# APZ42_021695 – Ubiquitin thioesterase OTU1 in Daphnia magna

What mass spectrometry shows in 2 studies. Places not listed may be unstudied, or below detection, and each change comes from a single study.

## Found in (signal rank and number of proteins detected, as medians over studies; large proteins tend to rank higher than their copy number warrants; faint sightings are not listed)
- whole organism [no. 1500 of 2300 (1 study)]
- whole body [no. 2600 of 4400 (1 study)]
- gut [no. 3100 of 5000 (1 study)]